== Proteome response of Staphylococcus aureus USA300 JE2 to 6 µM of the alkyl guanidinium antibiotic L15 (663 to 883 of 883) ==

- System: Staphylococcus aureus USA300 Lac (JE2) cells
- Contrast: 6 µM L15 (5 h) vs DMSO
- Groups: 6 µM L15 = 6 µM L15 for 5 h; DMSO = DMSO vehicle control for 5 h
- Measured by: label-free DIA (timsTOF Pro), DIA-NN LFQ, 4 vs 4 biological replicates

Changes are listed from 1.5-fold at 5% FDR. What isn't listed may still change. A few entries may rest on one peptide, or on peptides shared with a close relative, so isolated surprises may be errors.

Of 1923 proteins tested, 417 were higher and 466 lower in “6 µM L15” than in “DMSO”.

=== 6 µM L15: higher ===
- dnaN – Beta sliding clamp [1.7×, 4/4 agree, q=1e-05]
- SAUSA300_0025 – 5'-nucleotidase family protein [1.7×, 4/4 agree, q=0.02]
- SAUSA300_1710 – Putative lysophospholipase [1.6×, 4/4 agree, q=0.0002]
- SAUSA300_1579 – Cysteine desulfurase [1.6×, 4/4 agree, q=7e-06]
- sodM – Superoxide dismutase [Mn/Fe] 2 [1.6×, 4/4 agree, q=0.0003]
- SAUSA300_2461 – Glyoxalase family protein [1.6×, 4/4 agree, q=0.0003]
- tarI1 – Ribitol-5-phosphate cytidylyltransferase 1 [1.6×, 4/4 agree, q=7e-06]
- gnd – 6-phosphogluconate dehydrogenase, decarboxylating [1.6×, 4/4 agree, q=2e-05]
- mnhE1 – Na(+)/H(+) antiporter subunit E1 [1.6×, 4/4 agree, q=0.0001]
- SAUSA300_2206 – Uncharacterized protein [1.6×, 4/4 agree, q=0.007]
- pyk – Pyruvate kinase [1.6×, 4/4 agree, q=2e-06]
- int – Integrase [1.6×, 4/4 agree, q=0.009]
- SAUSA300_0810 – Pathogenicity island protein [1.6×, 4/4 agree, q=0.05]
- SAUSA300_1519 – GTP cyclohydrolase 1 type 2 homolog [1.6×, 4/4 agree, q=2e-05]
- moeB – Molybdopterin biosynthesis protein B [1.6×, 4/4 agree, q=0.0002]
- SAUSA300_0909 – Pseudouridine synthases, RluA subfamily [1.6×, 4/4 agree, q=0.02]
- SAUSA300_1349 – Glycosyl transferase, group 1 family protein [1.6×, 4/4 agree, q=1e-05]
- pcrB – Heptaprenylglyceryl phosphate synthase [1.6×, 4/4 agree, q=0.005]
- rnj1 – Ribonuclease J 1 [1.6×, 4/4 agree, q=2e-05]
- SAUSA300_1520 – tRNA (Adenine-N(1))-methyltransferase [1.6×, 4/4 agree, q=2e-05]
- ltaS – Lipoteichoic acid synthase [1.6×, 4/4 agree, q=5e-05]
- SAUSA300_2300 – Transcriptional regulator, TetR family [1.6×, 4/4 agree, q=0.02]
- azoR – FMN-dependent NADH:quinone oxidoreductase [1.6×, 4/4 agree, q=7e-05]
- SAUSA300_0122 – Siderophore biosynthesis protein, IucA/IucC family [1.6×, 4/4 agree, q=0.007]
- SAUSA300_2515 – HTH-type transcriptional regulator SAUSA300_2515 [1.6×, 4/4 agree, q=0.0002]
- secA1 – Protein translocase subunit SecA 1 [1.6×, 4/4 agree, q=2e-05]
- rsgA – Small ribosomal subunit biogenesis GTPase RsgA [1.6×, 4/4 agree, q=2e-05]
- rlmH – Ribosomal RNA large subunit methyltransferase H [1.6×, 4/4 agree, q=0.0001]
- dapA – 4-hydroxy-tetrahydrodipicolinate synthase [1.6×, 4/4 agree, q=0.04]
- metE – 5-methyltetrahydropteroyltriglutamate--homocysteine methyltransferase [1.6×, 4/4 agree, q=9e-05]
- SAUSA300_1902 – Uncharacterized protein SAUSA300_1902 [1.6×, 4/4 agree, q=0.0003]
- SAUSA300_2394 – YdhG-like domain-containing protein [1.6×, 4/4 agree, q=1e-05]
- ftsH – ATP-dependent zinc metalloprotease FtsH [1.6×, 4/4 agree, q=1e-05]
- SAUSA300_2232 – Acetyltransferase, GNAT family [1.6×, 4/4 agree, q=0.002]
- SAUSA300_1771 – DUF1828 domain-containing protein [1.6×, 4/4 agree, q=0.003]
- nagA – N-acetylglucosamine-6-phosphate deacetylase [1.6×, 4/4 agree, q=0.0003]
- tarJ – Ribulose-5-phosphate reductase [1.6×, 4/4 agree, q=8e-05]
- tilS – tRNA(Ile)-lysidine synthase [1.6×, 4/4 agree, q=0.0003]
- SAUSA300_1011 – Uncharacterized protein [1.6×, 4/4 agree, q=5e-05]
- arcR – HTH-type transcriptional regulator ArcR [1.6×, 4/4 agree, q=0.01]
- tmcAL – tRNA(Met) cytidine acetate ligase [1.6×, 4/4 agree, q=8e-05]
- tyrS – Tyrosine--tRNA ligase [1.6×, 4/4 agree, q=8e-06]
- sirC – Probable heme-iron transport system permease protein IsdF [1.6×, 4/4 agree, q=0.01]
- SAUSA300_0846 – Na+/H+ antiporter family protein [1.6×, 3/3 agree, q=0.04]
- lyrA – Lysostaphin resistance protein A [1.6×, 4/4 agree, q=0.0005]
- malR – Maltose operon transcriptional repressor [1.6×, 4/4 agree, q=0.001]
- ftsY – Signal recognition particle receptor FtsY [1.6×, 4/4 agree, q=7e-06]
- trpC – Indole-3-glycerol phosphate synthase [1.6×, 4/4 agree, q=0.03]
- msrA – Peptide methionine sulfoxide reductase MsrA [1.6×, 4/4 agree, q=0.0003]
- ureG – Urease accessory protein UreG [1.6×, 4/4 agree, q=0.002]
- SAUSA300_0987 – Cytochrome D ubiquinol oxidase, subunit II [1.6×, 4/4 agree, q=0.01]
- sarA – Transcriptional regulator SarA [1.6×, 4/4 agree, q=0.0004]
- SAUSA300_2005 – tRNA threonylcarbamoyladenosine biosynthesis protein TsaE [1.6×, 4/4 agree, q=0.0005]
- SAUSA300_2326 – Transcription regulatory protein [1.6×, 4/4 agree, q=0.0004]
- SAUSA300_0746 – TPR domain protein [1.6×, 4/4 agree, q=8e-05]
- cap5I – Capsular polysaccharide biosynthesis protein Cap5I [1.6×, 4/4 agree, q=0.04]
- mnmG – tRNA uridine 5-carboxymethylaminomethyl modification enzyme MnmG [1.6×, 4/4 agree, q=3e-05]
- recA – Protein RecA [1.6×, 4/4 agree, q=5e-05]
- SAUSA300_1847 – Putative multidrug export ATP-binding/permease protein SAUSA300_1847 [1.6×, 4/4 agree, q=0.0001]
- SAUSA300_2130 – Probable uridylyltransferase SAUSA300_2130 [1.6×, 4/4 agree, q=4e-06]
- SAUSA300_1583 – Rrf2 family transcriptional regulator [1.6×, 4/4 agree, q=0.006]
- femB – Methicillin resistance protein FemB [1.6×, 4/4 agree, q=1e-05]
- SAUSA300_0384 – Uncharacterized protein [1.6×, 4/4 agree, q=2e-05]
- SAUSA300_0601 – Hydrolase, alpha/beta hydrolase fold family [1.6×, 4/4 agree, q=0.0001]
- aldA2 – Aldehyde dehydrogenase [1.5×, 4/4 agree, q=6e-05]
- pgi – Glucose-6-phosphate isomerase [1.5×, 4/4 agree, q=4e-06]
- SAUSA300_1450 – Oxidoreductase, aldo/keto reductase family [1.5×, 4/4 agree, q=0.0004]
- SAUSA300_1740 – DUF4352 domain-containing protein [1.5×, 4/4 agree, q=0.01]
- SAUSA300_1194 – Hydrolase, alpha/beta hydrolase fold family [1.5×, 4/4 agree, q=7e-05]
- moeA – Molybdopterin molybdenumtransferase [1.5×, 4/4 agree, q=9e-06]
- nagB – Glucosamine-6-phosphate deaminase [1.5×, 4/4 agree, q=2e-05]
- SAUSA300_0003 – Uncharacterized protein [1.5×, 4/4 agree, q=0.008]
- SAUSA300_2578 – Putative phage infection protein [1.5×, 4/4 agree, q=9e-06]
- menC – o-succinylbenzoate synthase [1.5×, 4/4 agree, q=0.002]
- murF – UDP-N-acetylmuramoyl-tripeptide--D-alanyl-D-alanine ligase [1.5×, 4/4 agree, q=2e-05]
- rnj2 – Ribonuclease J 2 [1.5×, 4/4 agree, q=0.0002]
- SAUSA300_1787 – HIT family protein [1.5×, 4/4 agree, q=9e-05]
- SAUSA300_1225 – Aspartokinase [1.5×, 4/4 agree, q=0.02]
- SAUSA300_2295 – Uncharacterized protein [1.5×, 4/4 agree, q=0.02]
- secY – Protein translocase subunit SecY [1.5×, 4/4 agree, q=0.0001]
- SAUSA300_0790 – Putative arsenate reductase [1.5×, 4/4 agree, q=0.002]
- SAUSA300_0575 – UPF0741 protein SAUSA300_0575 [1.5×, 4/4 agree, q=0.05]
- SAUSA300_1064 – Transporter, TRAP family [1.5×, 4/4 agree, q=0.001]
- yajC – Preprotein translocase, YajC subunit [1.5×, 4/4 agree, q=0.007]
- gatD – Lipid II isoglutaminyl synthase (glutamine-hydrolyzing) subunit GatD [1.5×, 4/4 agree, q=0.0001]
- SAUSA300_2643 – Putative chromosome partioning protein, ParB family [1.5×, 4/4 agree, q=4e-05]
- glpQ – Glycerophosphoryl diester phosphodiesterase [1.5×, 4/4 agree, q=0.001]
- SAUSA300_1326 – Putative cell wall enzyme EbsB [1.5×, 4/4 agree, q=0.01]

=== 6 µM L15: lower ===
- folC – Folylpolyglutamate synthase [1.8×, 4/4 agree, q=8e-06]
- aroK – Shikimate kinase [1.8×, 4/4 agree, q=0.01]
- SAUSA300_0340 – FMN-dependent NADPH-azoreductase [1.8×, 4/4 agree, q=0.001]
- SAUSA300_0209 – Maltodextrin-binding protein [1.8×, 4/4 agree, q=6e-05]
- purS – Phosphoribosylformylglycinamidine synthase subunit PurS [1.8×, 4/4 agree, q=0.002]
- SAUSA300_1332 – Putative 5'-3' exonuclease [1.8×, 4/4 agree, q=7e-06]
- SAUSA300_0104 – Transcriptional regulator, AraC family [1.8×, 4/4 agree, q=0.002]
- acuA – Acetoin utilization protein AcuA [1.8×, 4/4 agree, q=7e-05]
- SAUSA300_1557 – Hydrolase, HAD-superfamily, subfamily IIIA [1.8×, 4/4 agree, q=0.0003]
- trmD – tRNA (guanine-N(1)-)-methyltransferase [1.8×, 4/4 agree, q=8e-05]
- thiE – Thiamine-phosphate synthase [1.8×, 4/4 agree, q=7e-05]
- sdhB – Succinate dehydrogenase, iron-sulfur protein [1.8×, 4/4 agree, q=3e-05]
- SAUSA300_0073 – Peptide ABC transporter, peptide-binding protein [1.8×, 4/4 agree, q=0.001]
- SAUSA300_1799 – Histidine kinase [1.8×, 4/4 agree, q=0.001]
- graR – Response regulator protein GraR [1.8×, 4/4 agree, q=7e-06]
- SAUSA300_0084 – Persulfide-sensing transcriptional repressor CstR [1.8×, 4/4 agree, q=0.03]
- SAUSA300_0195 – RpiR family transcriptional regulator [1.8×, 4/4 agree, q=0.002]
- SAUSA300_2103 – ABC transporter, ATP-binding protein [1.8×, 4/4 agree, q=0.001]
- SAUSA300_2324 – PTS system, sucrose-specific IIBC component [1.8×, 4/4 agree, q=0.02]
- putP – Sodium/proline symporter [1.8×, 4/4 agree, q=0.0007]
- SAUSA300_2504 – Acyltransferase [1.8×, 4/4 agree, q=0.0002]
- panE – 2-dehydropantoate 2-reductase [1.8×, 4/4 agree, q=3e-05]
- treC – Alpha,alpha-phosphotrehalase [1.8×, 4/4 agree, q=9e-06]
- rpsK – Small ribosomal subunit protein uS11 [1.8×, 4/4 agree, q=0.002]
- uppP – Undecaprenyl-diphosphatase [1.8×, 4/4 agree, q=0.002]
- SAUSA300_2156 – Lactose phosphotransferase system repressor [1.8×, 4/4 agree, q=0.0003]
- recR – Recombination protein RecR [1.8×, 4/4 agree, q=2e-05]
- tdcB – L-threonine dehydratase catabolic TdcB [1.8×, 4/4 agree, q=0.009]
- SAUSA300_0128 – Uncharacterized protein [1.8×, 4/4 agree, q=0.001]
- SAUSA300_1216 – Cardiolipin synthase [1.8×, 4/4 agree, q=5e-06]
- SAUSA300_1208 – Uncharacterized protein [1.8×, 4/4 agree, q=0.001]
- qoxC – Probable quinol oxidase subunit 3 [1.8×, 2/2 agree, q=0.03]
- SAUSA300_2327 – Pyridoxamine 5'-phosphate oxidase N-terminal domain-containing protein [1.8×, 4/4 agree, q=0.001]
- gltS – Sodium/glutamate symporter [1.8×, 4/4 agree, q=0.006]
- hptS – Sensor protein kinase HptS [1.7×, 4/4 agree, q=0.006]
- pxpA – 5-oxoprolinase subunit A [1.7×, 4/4 agree, q=0.0001]
- agrA – Accessory gene regulator protein A [1.7×, 4/4 agree, q=0.0005]
- rpmA – Large ribosomal subunit protein bL27 [1.7×, 4/4 agree, q=0.008]
- ald1 – Alanine dehydrogenase 1 [1.7×, 4/4 agree, q=0.01]
- fabH – Beta-ketoacyl-[acyl-carrier-protein] synthase III [1.7×, 4/4 agree, q=3e-05]
- coaW – Type II pantothenate kinase [1.7×, 4/4 agree, q=2e-05]
- budA – Alpha-acetolactate decarboxylase [1.7×, 4/4 agree, q=0.0002]
- SAUSA300_2627 – Sodium-dependent dicarboxylate transporter SdcS [1.7×, 4/4 agree, q=0.0009]
- SAUSA300_1456 – Alpha-amylase [1.7×, 4/4 agree, q=8e-07]
- infA – Translation initiation factor IF-1 [1.7×, 4/4 agree, q=0.01]
- SAUSA300_0657 – DUF402 domain-containing protein [1.7×, 4/4 agree, q=0.0001]
- SAUSA300_2525 – Fructosamine kinase family protein [1.7×, 4/4 agree, q=0.002]
- SAUSA300_1560 – Uncharacterized protein [1.7×, 4/4 agree, q=0.0003]
- SAUSA300_1888 – His repressor [1.7×, 4/4 agree, q=0.01]
- SAUSA300_0534 – Amidohydrolase [1.7×, 4/4 agree, q=5e-05]
- moaB – Molybdenum cofactor biosynthesis protein B [1.7×, 4/4 agree, q=7e-06]
- SAUSA300_0693 – Putative lipoprotein [1.7×, 4/4 agree, q=6e-05]
- SAUSA300_0814 – Abi family protein [1.7×, 4/4 agree, q=3e-05]
- SAUSA300_0641 – Putative lipase/esterase [1.7×, 4/4 agree, q=0.0006]
- thiM – Hydroxyethylthiazole kinase [1.7×, 4/4 agree, q=0.02]
- ldh2 – L-lactate dehydrogenase 2 [1.7×, 4/4 agree, q=8e-05]
- SAUSA300_1252 – Amino acid carrier protein [1.7×, 4/4 agree, q=0.0006]
- SAUSA300_0464 – Methyltransferase [1.7×, 4/4 agree, q=0.001]
- SAUSA300_2273 – Na+/H+ antiporter family protein [1.7×, 4/4 agree, q=0.002]
- SAUSA300_2328 – DUF4889 domain-containing protein [1.7×, 4/4 agree, q=0.002]
- SAUSA300_1706 – Radical SAM core domain-containing protein [1.7×, 4/4 agree, q=0.001]
- SAUSA300_2288 – ABC transporter, ATP-binding protein [1.7×, 4/4 agree, q=7e-05]
- whiA – Probable cell division protein WhiA [1.7×, 4/4 agree, q=3e-05]
- gcvH – Glycine cleavage system H protein [1.7×, 4/4 agree, q=7e-05]
- pyrB – Aspartate carbamoyltransferase catalytic subunit [1.7×, 4/4 agree, q=0.001]
- SAUSA300_1339 – DUF1798 family protein [1.6×, 4/4 agree, q=0.02]
- menE – 2-succinylbenzoate--CoA ligase [1.6×, 4/4 agree, q=9e-05]
- cysK – Cysteine synthase [1.6×, 4/4 agree, q=4e-05]
- hsdR – Type I restriction enzyme endonuclease subunit [1.6×, 4/4 agree, q=3e-06]
- SAUSA300_2264 – Phosphosugar-binding transcriptional regulator, RpiR family [1.6×, 4/4 agree, q=0.005]
- SAUSA300_0222 – Putative membrane protein [1.6×, 4/4 agree, q=0.0004]
- tag – DNA-3-methyladenine glycosidase [1.6×, 4/4 agree, q=0.0002]
- SAUSA300_0236 – PTS system, IIBC components [1.6×, 4/4 agree, q=0.01]
- isaA – Probable transglycosylase IsaA [1.6×, 4/4 agree, q=0.007]
- SAUSA300_0213 – Oxidoreductase, Gfo/Idh/MocA family [1.6×, 4/4 agree, q=0.0002]
- essD – Type VII secretion system protein EssD [1.6×, 4/4 agree, q=0.005]
- SAUSA300_2531 – Hydrolase, CocE/NonD family [1.6×, 4/4 agree, q=0.0009]
- scpB – Segregation and condensation protein B [1.6×, 4/4 agree, q=0.006]
- pyrE – Orotate phosphoribosyltransferase [1.6×, 4/4 agree, q=0.0005]
- ureE – Urease accessory protein UreE [1.6×, 4/4 agree, q=0.0005]
- rpmD – Large ribosomal subunit protein uL30 [1.6×, 4/4 agree, q=0.0004]
- pyrF – Orotidine 5'-phosphate decarboxylase [1.6×, 4/4 agree, q=0.0002]
- cysE – Serine acetyltransferase [1.6×, 4/4 agree, q=2e-05]
- purB – Adenylosuccinate lyase [1.6×, 4/4 agree, q=9e-06]
- esaA – Type VII secretion system accessory factor EsaA [1.6×, 4/4 agree, q=0.002]
- infC – Translation initiation factor IF-3 [1.6×, 4/4 agree, q=0.007]
- hchA – Protein/nucleic acid deglycase HchA [1.6×, 4/4 agree, q=0.0006]
- sun – 16S rRNA (cytosine(967)-C(5))-methyltransferase [1.6×, 4/4 agree, q=4e-05]
- SAUSA300_0420 – Cytosolic protein [1.6×, 4/4 agree, q=0.0004]
- glnA – Glutamine synthetase [1.6×, 4/4 agree, q=1e-05]
- pyrD – Dihydroorotate dehydrogenase (quinone) [1.6×, 4/4 agree, q=7e-05]
- adh – Alcohol dehydrogenase [1.6×, 4/4 agree, q=0.0007]
- SAUSA300_2349 – Formate/nitrite transporter family protein [1.6×, 4/4 agree, q=0.02]
- psuG – Pseudouridine-5'-phosphate glycosidase [1.6×, 4/4 agree, q=0.007]
- cap5P – Capsular polysaccharide biosynthesis protein Cap5P [1.6×, 4/4 agree, q=0.0004]
- SAUSA300_0512 – PIN domain protein [1.6×, 4/4 agree, q=0.004]
- SAUSA300_0333 – Mannitol-specific phosphotransferase enzyme IIA component [1.6×, 4/4 agree, q=0.008]
- SAUSA300_0296 – TIGR01741 family protein [1.6×, 4/4 agree, q=0.01]
- SAUSA300_0322 – NADH-dependent flavin oxidoreductase, Oye family [1.6×, 4/4 agree, q=0.006]
- gntP – Gluconate permease [1.6×, 4/4 agree, q=0.02]
- clpL – ATP-dependent Clp protease ATP-binding subunit ClpL [1.6×, 4/4 agree, q=0.003]
- murG – UDP-N-acetylglucosamine--N-acetylmuramyl-(pentapeptide) pyrophosphoryl-undecaprenol N-acetylglucosamine transferase [1.6×, 4/4 agree, q=7e-06]
- rplB – Large ribosomal subunit protein uL2 [1.6×, 4/4 agree, q=0.0002]
- SAUSA300_0046 – Uncharacterized protein [1.6×, 4/4 agree, q=0.001]
- SAUSA300_1036 – RNA methyltransferase, TrmH family [1.6×, 4/4 agree, q=7e-05]
- nupC – Pyrimidine nucleoside transport protein [1.6×, 4/4 agree, q=0.04]
- SAUSA300_1653 – UPF0173 metal-dependent hydrolase SAUSA300_1653 [1.6×, 4/4 agree, q=0.0003]
- pbpA – Penicillin-binding protein 1 [1.5×, 4/4 agree, q=0.0004]
- SAUSA300_0667 – UPF0178 protein SAUSA300_0667 [1.5×, 4/4 agree, q=0.0005]
- lysP – Lysine-specific permease [1.5×, 4/4 agree, q=0.009]
- SAUSA300_0665 – Acetyltransferase, GNAT family [1.5×, 4/4 agree, q=0.001]
- SAUSA300_2339 – GAF domain-containing protein [1.5×, 4/4 agree, q=0.001]
- SAUSA300_0649 – DUF47 domain-containing protein [1.5×, 4/4 agree, q=0.0004]
- SAUSA300_0219 – Putative iron compound A C transporter, iron compound-binding protein [1.5×, 4/4 agree, q=0.008]
- SAUSA300_0441 – Acetyltransferase, GNAT family [1.5×, 4/4 agree, q=0.003]
- mobA – Probable molybdenum cofactor guanylyltransferase [1.5×, 4/4 agree, q=0.0006]
- SAUSA300_0417 – Uncharacterized lipoprotein SAUSA300_0417 [1.5×, 4/4 agree, q=0.003]
- SAUSA300_2485 – Methylated-DNA--protein-cysteine methyltransferase [1.5×, 4/4 agree, q=0.001]
- SAUSA300_0676 – Sodium-dependent dicarboxylate transporter SdcS [1.5×, 4/4 agree, q=0.03]
- SAUSA300_1509 – Peptidase, rhomboid family [1.5×, 4/4 agree, q=5e-05]
- SAUSA300_0283 – Type VII secretion system protein EssC [1.5×, 4/4 agree, q=0.002]
- serS – Serine--tRNA ligase [1.5×, 4/4 agree, q=5e-06]
- SAUSA300_0998 – Uncharacterized protein [1.5×, 4/4 agree, q=0.003]
- SAUSA300_1975 – Uncharacterized leukocidin-like protein 2 [1.5×, 4/4 agree, q=0.003]
- SAUSA300_1971 – Endoribonuclease MazF [1.5×, 4/4 agree, q=0.0005]
- SAUSA300_0620 – ABC transporter ATP-binding protein [1.5×, 4/4 agree, q=5e-05]
- SAUSA300_0681 – Uncharacterized protein [1.5×, 4/4 agree, q=0.02]
- SAUSA300_0943 – Acetyltransferase, GNAT family family [1.5×, 4/4 agree, q=0.001]
- SAUSA300_1728 – Oxidoreductase, aldo/keto reductase family [1.5×, 4/4 agree, q=0.004]
- SAUSA300_1026 – DUF177 domain-containing protein [1.5×, 4/4 agree, q=0.0009]
- SAUSA300_2289 – DUF805 domain-containing protein [1.5×, 4/4 agree, q=0.02]
- SAUSA300_1022 – DUF7147 domain-containing protein [1.5×, 4/4 agree, q=0.002]
- rplO – Large ribosomal subunit protein uL15 [1.5×, 4/4 agree, q=0.004]